**LOC100777705 – Actin in Glycine max**

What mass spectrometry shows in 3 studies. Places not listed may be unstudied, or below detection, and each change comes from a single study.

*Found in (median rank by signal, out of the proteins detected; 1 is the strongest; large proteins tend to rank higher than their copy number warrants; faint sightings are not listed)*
miso (microbial community with Glycine max) [no. 690 of 1200 (1 study)]
root [no. 1900 of 5500 (1 study)]
radicle [no. 1800 of 3100 (1 study)]

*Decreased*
flooding (2 days) vs non-flooded, in mutant line — roots including hypocotyl of 4-day-old soybean seedlings, flooding-tolerant mutant line — 1.8-fold (n=3)